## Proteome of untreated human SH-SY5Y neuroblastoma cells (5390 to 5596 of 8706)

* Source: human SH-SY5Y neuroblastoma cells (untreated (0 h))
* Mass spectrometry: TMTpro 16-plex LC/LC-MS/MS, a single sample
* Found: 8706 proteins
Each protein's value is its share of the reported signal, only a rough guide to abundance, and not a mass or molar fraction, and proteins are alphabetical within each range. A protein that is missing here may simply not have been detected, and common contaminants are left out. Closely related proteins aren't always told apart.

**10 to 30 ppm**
PRA1 family protein (A6NM71); ATP-binding cassette sub-family A member 2 (ABCA2); ATP-binding cassette sub-family C member 10 (ABCC10); Acylphosphatase-1 (ACYP1); ADO_64564744_295aa; Protein argonaute-3 (AGO3); Aldo-keto reductase family 1 member C3 (AKR1C3); RAC-beta serine/threonine-protein kinase (AKT2); S-adenosylmethionine decarboxylase proenzyme (AMD1); Ankyrin repeat domain-containing protein 40 (ANKRD40); Anthrax toxin receptor 1 (ANTXR1).
AP-1 complex-associated regulatory protein (AP1AR); Amyloid-beta A4 precursor protein-binding family A member 1 (APBA1); Adenomatous polyposis coli protein (APC); Rho guanine nucleotide exchange factor 17 (ARHGEF17); Histone-lysine N-methyltransferase ASH1L (ASH1L); ATP synthase mitochondrial F1 complex assembly factor 2 (ATPAF2); ATR-interacting protein (ATRIP); Aurora kinase A (AURKA); cDNA FLJ59366, highly similar to SAPS domain family member 3 (B4DP39); BAG family molecular chaperone regulator 1 (BAG1); Bcl-2-binding component 3, isoforms 1/2 (BBC3).
Breast cancer anti-estrogen resistance protein 1 (BCAR1); BCAS3 microtubule associated cell migration factor (BCAS3); 2-oxoisovalerate dehydrogenase subunit beta, mitochondrial (BCKDHB); UPF0415 protein C7orf25 (C7orf25); Splicing factor Cactin (CACTIN); Calmodulin-regulated spectrin-associated protein 3 (CAMSAP3); Caskin-1 (CASKIN1); Caspase-3 (CASP3); Protein CBFA2T2 (CBFA2T2); Coiled-coil domain-containing protein 186 (CCDC186); Thyroid transcription factor 1-associated protein 26 (CCDC59).
Cyclin-H (CCNH); CUGBP Elav-like family member 3 (CELF3); Cadherin EGF LAG seven-pass G-type receptor 2 (CELSR2); Centrosomal protein 20 (CEP20); Cilia- and flagella-associated protein 36 (CFAP36); Carbohydrate sulfotransferase 14 (CHST14); Putative lipid scramblase CLPTM1 (CLPTM1); Collagen alpha-3(VI) chain (COL6A3); Cleavage and polyadenylation specificity factor subunit 4 (CPSF4); Peroxisomal carnitine O-octanoyltransferase (CROT); Dachshund homolog 1 (DACH1).
DNA cross-link repair 1A protein (DCLRE1A); Protein DDI1 homolog 2 (DDI2); DENN domain-containing protein 5B (DENND5B); Diacylglycerol kinase beta (DGKB); Polyprenol dehydrogenase (DHRSX); Dixin (DIXDC1); Dedicator of cytokinesis protein 10 (DOCK10); Protein DOP1A (DOP1A); Diphthine--ammonia ligase (DPH6); tRNA-dihydrouridine(16/17) synthase [NAD(P)(+)]-like (DUS1L); Segment polarity protein dishevelled homolog DVL-3 (DVL3).
ER degradation-enhancing alpha-mannosidase-like protein 3 (EDEM3); Engulfment and cell motility protein 2 (ELMO2); Elongator complex protein 4 (ELP4); ER membrane protein complex subunit 10 (EMC10); ER membrane protein complex subunit 8 (EMC8); Ephrin type-B receptor 1 (EPHB1); Protein phosphatase EYA3 (EYA3); Acyl-CoA (8-3)-desaturase (FADS1); Protein FAM210A (FAM210A); Protein FAM50A (FAM50A); Phenylalanine--tRNA ligase, mitochondrial (FARS2).
Protocadherin Fat 3 (FAT3); F-box/LRR-repeat protein 6 (FBXL6); F-box only protein 17 (FBXO17); F-box only protein 3 (FBXO3); Formin-2 (FMN2); Polypeptide N-acetylgalactosaminyltransferase 13 (GALNT13); GATA zinc finger domain-containing protein 1 (GATAD1); Glycine amidinotransferase, mitochondrial (GATM); 2-amino-3-ketobutyrate coenzyme A ligase, mitochondrial (GCAT); Growth hormone-inducible transmembrane protein (GHITM); G protein-coupled receptor kinase 6 (GRK6).
Glycogen [starch] synthase, muscle (GYS1); GDH/6PGL endoplasmic bifunctional protein (H6PD); 3-hydroxy-3-methylglutaryl-CoA lyase, cytoplasmic (HMGCLL1); Heparan sulfate 2-O-sulfotransferase 1 (HS2ST1); Heat shock factor protein 2 (HSF2); IFT57_107941189_436aa; Intraflagellar transport protein 80 homolog (IFT80); Protein IMPACT (IMPACT); Phosphatidylinositol 3,4,5-trisphosphate 5-phosphatase 1 (INPP5D); Integrator complex subunit 14 (INTS14); Inositol-tetrakisphosphate 1-kinase (ITPK1).
Katanin p60 ATPase-containing subunit A-like 1 (KATNAL1); Lysine-specific demethylase 2A (KDM2A); Lysine-specific demethylase 4B (KDM4B); Histone-lysine N-methyltransferase KMT5C (KMT5C); Leukocyte receptor cluster member 8 (LENG8); LysM and putative peptidoglycan-binding domain-containing protein 2 (LYSMD2); Cation-dependent mannose-6-phosphate receptor (M6PR); Transcription factor MafF (MAFF); Mitochondrial assembly of ribosomal large subunit protein 1 (MALSU1); Mastermind-like protein 3 (MAML3); C-Jun-amino-terminal kinase-interacting protein 1 (MAPK8IP1).
Mediator of RNA polymerase II transcription subunit 6 (MED6); Homeobox protein Meis1 (MEIS1); RNA-binding E3 ubiquitin-protein ligase MEX3C (MEX3C); E3 ubiquitin-protein ligase MIB1 (MIB1); Ubiquitin carboxyl-terminal hydrolase MINDY-3 (MINDY3); Myeloid leukemia factor 2 (MLF2); Protein AF-10 (MLLT10); DNA-3-methyladenine glycosylase (MPG); Large ribosomal subunit protein mL63 (MRPL57); Myosin-3 (MYH3); Protein NDRG3 (NDRG3).
Adaptin ear-binding coat-associated protein 1 (NECAP1); Serine/threonine-protein kinase Nek1 (NEK1); Negative elongation factor A (NELFA); Nuclear factor 1 A-type (NFIA); Nuclear factor interleukin-3-regulated protein (NFIL3); Transcriptional repressor NF-X1 (NFX1); NF-kappa-B inhibitor-interacting Ras-like protein 1 (NKIRAS1); NPC intracellular cholesterol transporter 1 (NPC1); Nucleotide triphosphate diphosphatase NUDT15 (NUDT15); Poly(A) polymerase gamma (PAPOLG); Peptide deformylase, mitochondrial (PDF).
Peroxisomal targeting signal 1 receptor (PEX5); Phosphorylase b kinase regulatory subunit alpha, liver isoform (PHKA2); GPI ethanolamine phosphate transferase 2, catalytic subunit (PIGG); cAMP-dependent protein kinase inhibitor gamma (PKIG); 1-phosphatidylinositol 4,5-bisphosphate phosphodiesterase delta-1 (PLCD1); Plexin-A4 (PLXNA4); Polyamine-modulated factor 1 (PMF1); Centrosomal protein POC5 (POC5); DNA-directed RNA polymerases I, II, and III subunit RPABC5 (POLR2L); Protein O-linked-mannose beta-1,4-N-acetylglucosaminyltransferase 2 (POMGNT2); Phosphopantothenate--cysteine ligase (PPCS).
Protein phosphatase 1D (PPM1D); Protein phosphatase inhibitor 2 (PPP1R2); Protein PPP5D1 (PPP5D1); PR domain zinc finger protein 10 (PRDM10); Presenilin-1 (PSEN1); Homologous-pairing protein 2 homolog (PSMC3IP); Receptor-type tyrosine-protein phosphatase F (PTPRF); Receptor-type tyrosine-protein phosphatase S (PTPRS); High mobility group AT-hook protein 1 (Q6ZP45); Geranylgeranyl transferase type-2 subunit beta (RABGGTB); Cyclic nucleotide ras GEF (RAPGEF2).
Serine hydrolase RBBP9 (RBBP9); RNA-binding protein 20 (RBM20); GTP-binding protein REM 2 (REM2); Transcription factor RFX3 (RFX3); Mitochondrial Rho GTPase 1 (RHOT1); Ribonuclease H1 (RNASEH1); E3 ubiquitin-protein ligase RNF220 (RNF220); RNA-binding region-containing protein 3 (RNPC3); Pseudouridylate synthase RPUSD2 (RPUSD2); SH3 domain-containing kinase-binding protein 1 (SH3KBP1); Serine hydroxymethyltransferase, cytosolic (SHMT1).
Homeobox protein SIX6 (SIX6); Solute carrier family 22 member 17 (SLC22A17); Sodium/calcium exchanger 2 (SLC8A2); Sorting nexin-7 (SNX7); Spermatogenesis-associated serine-rich protein 2 (SPATS2); SPATS2-like protein (SPATS2L); Signal peptidase complex subunit 1 (SPCS1); Mitochondrial inner membrane m-AAA protease component paraplegin (SPG7); Protein spire homolog 1 (SPIRE1); DNA-dependent metalloprotease SPRTN (SPRTN); Squalene monooxygenase (SQLE).
Protein phosphatase Slingshot homolog 2 (SSH2); Suppressor of tumorigenicity 7 protein (ST7); Synaptojanin-2 (SYNJ2); Synaptotagmin-like protein 4 (SYTL4); TBC1 domain family member 16 (TBC1D16); TBC domain-containing protein kinase-like protein (TBCK); Tectonin beta-propeller repeat-containing protein 2 (TECPR2); Transcription factor Dp-1 (TFDP1); Probable tRNA(His) guanylyltransferase (THG1L); Mitochondrial import inner membrane translocase subunit Tim10 B (TIMM10B); Mitochondrial import inner membrane translocase subunit Tim21 (TIMM21).
Transmembrane protein 131 (TMEM131); Transmembrane protein 201 (TMEM201); Transmembrane protein 41A (TMEM41A); Target of EGR1 protein 1 (TOE1); Tonsoku-like protein (TONSL); Torsin-3A (TOR3A); tRNA 2'-phosphotransferase 1 (TRPT1); Tetratricopeptide repeat protein 13 (TTC13); Dual specificity protein kinase TTK (TTK); Uveal autoantigen with coiled-coil domains and ankyrin repeats (UACA); Ubiquitin-conjugating enzyme E2 G1 (UBE2G1).
Ubinuclein-2 (UBN2); Homo sapiens cDNA FLJ36611 fis, clone TRACH2016080. (uc001htg.2); Protein unc-13 homolog C (UNC13C); UNC5B_72972586_997aa; Vesicle-associated membrane protein 3 (VAMP3); Valine--tRNA ligase, mitochondrial (VARS2); Tubulinyl-Tyr carboxypeptidase 1 (VASH1); Vacuolar protein sorting-associated protein 8 homolog (VPS8); WD repeat-containing protein 37 (WDR37); WD repeat-containing protein 87 (WDR87); WD repeat-containing protein 91 (WDR91).
Threonylcarbamoyl-AMP synthase (YRDC); Zinc finger BED domain-containing protein 5 (ZBED5); Zinc finger and BTB domain-containing protein 11 (ZBTB11); Zinc finger and BTB domain-containing protein 40 (ZBTB40); Zinc finger MIZ domain-containing protein 1 (ZMIZ1); Zinc finger MIZ domain-containing protein 2 (ZMIZ2); Zinc finger protein 431 (ZNF431); Zinc finger protein 555 (ZNF555); Zinc finger protein 770 (ZNF770).